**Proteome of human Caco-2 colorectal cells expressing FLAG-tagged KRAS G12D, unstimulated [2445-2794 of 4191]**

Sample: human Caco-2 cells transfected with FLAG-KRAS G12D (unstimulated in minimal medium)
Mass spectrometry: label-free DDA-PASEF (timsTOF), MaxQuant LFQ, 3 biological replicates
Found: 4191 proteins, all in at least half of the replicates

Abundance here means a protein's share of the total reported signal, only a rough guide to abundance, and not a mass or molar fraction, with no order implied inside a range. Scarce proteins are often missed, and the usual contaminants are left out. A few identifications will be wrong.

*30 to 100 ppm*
A1CF; ABHD12; ABRAXAS2; ACSF3; ACSS1; ACTR5; ADPRS; AGFG2; AK3; AKR7A3; ALAD; ALG2; ALG8; ALKBH5; ANAPC4; ANO6; ANXA1; ARG2; ARHGAP8; ARID1A.
ARMC1; ASAH1; ASRGL1; ATP6AP2; ATP6V0A1; ATXN2; BABAM1; BCAR1; BCAS2; BCL2L2/PABPN1; BICC1; BPHL; BRCC3; BRD3; BRD4; BRK1; BYSL; CAMSAP3; CASK; CASP2.
CBS; CBX1; CBX5; CCDC22; CCDC43; CCDC93; CCNH; CD2BP2; CDC20; CDK12; CERS6; CERT1; CHCHD2/CHCHD2P9; CKMT1A; CLCN5; CLIP1; CLPTM1L; CLPX; CNOT10; COG4.
COMMD8; CPSF2; CPVL; CRNKL1; CROCC; CTDP1; CTU2; CWC27; CWF19L1; CYP27A1; DBR1; DCK; DCTD; DCTN4; DDRGK1; DDX10; DDX47; DECR2; DGAT1; DIMT1.
DMAP1; DMTF1; DNAJC13; DNPH1; DOCK7; DPP9; DST; DUS3L; EEF2K; EEFSEC; EHHADH; EIF2D; EIF4E2; ELOVL1; EMC1; EMC2; ENSA; EPHX2; EPS8; EPS8L1.
ERGIC2; FAHD1; FAM118A; FAM118B; FAM3C; FBXO30; FKBP11; FKBP2; FKBP5; FKBP9; FN3KRP; FNBP1L; FNTB; FOXA1; FXR1; GATAD2B; GBA1; GBE1; GCLC; GHDC.
GID8; GINS1; GNAI3; GNL3L; GSDME; GSK3A; GSK3B; GTF3C5; HARS2; HECTD1; HGD; HGS; HIF1AN; HINT2; HIRIP3; HOOK3; HP1BP3; HTT; IDH3G; IKBIP.
INPPL1; KIF3A; KIN; LCMT1; LIG3; LLGL2; LLPH; LPCAT1; LPCAT2; LRRC1; LRRFIP2; LSM3; LSR; LTV1; LYPLA2; LYRM7; MAIP1; MAN2A1; MAPKAPK3; MED30.
MED4; MEPCE; MFGE8; MIA3; MICAL2; MICU1; MIX23; MMAB; MRPL4; MRPL45; MRPL46; MRPS22; MTIF2; MYBBP1A; MYL9; MYO1B; NAALAD2; NAGK; NAT10; NBN.
NCK1; NDC1; NDC80; NDUFAF4; NDUFB9; NF1; NFKB1; NFU1; NOL4L; NOP9; NPTN; NSUN5; NSUN6; NT5C3A; NT5DC2; NUDT16L1; NUDT19; NUDT3; NUDT9; NUSAP1.
NXN; OGA; OGFOD1; ORC2; ORC5; OS9; OSBPL10; OSBPL9; PALM2AKAP2; PBK; PCCB; PDCD6; PECR; PEX19; PFDN4; PFDN6; PHF10; PHYHIPL; PIK3R1; PIR.
PLXNB2; PMVK; PNN; PNO1; POLG; POLR1G; POLR2A; POLR2C; POLR3A; POP1; PPP4R3A; PPWD1; PRIM1; PRKACA/PRKACB; PROSER2; PRPS1; PRRC2A; PSMG3; PTER; PTPN12.
PTPN2; PUM2; PYROXD1; QNG1; QRSL1; RAB13; RAB25; RABL6; RAD21; RASA1; RBM7; RBP2; RCE1; REEP6; RFC3; RIOK2; RNASEH2B; RNASEH2C; RNF121; RPAP1.
RPE; RPIA; RPP38; RPS27L; RTF1; RUFY1; SAFB; SAMD4B; SELENOF; SH3GLB1; SHANK2; SIGIRR; SIL1; SIN3A; SIRT5; SKA1; SLC1A3; SMARCC2; SMYD2; SMYD5.
SNTB1; SNX27; SOAT1; SORT1; SOWAHC; SPON1; SPRYD4; SRC; SREK1; SSU72; STAM2; STK26; STK38L; STRN4; TAB1; TBC1D15; TEAD1; TELO2; TERF2IP; TK1.
TLE3; TMED1; TMED3; TMEM109; TMEM179B; TMEM245; TMT1B; TMX3; TP53BP1; TP53BP2; TPD52; TPX2; TRAM1; TRIM2; TRIM33; TRMT11; TTC1; TTC38; TTC9C; TUBGCP3.
TXN2; TXNRD2; UBE3C; UBQLN4; UFD1; UGT8; UPF2; USP24; UTP20; VAC14; VBP1; VDAC2; VMP1; VPS33A; VPS36; VPS50; VWA8; WASHC2A/WASHC2C; WASHC4; WDHD1.
WDR74; WNK1; XIRP2; YIPF5; YLPM1; YY1; ZFP36L2; ZMYM3; ZNF217; ZNF787.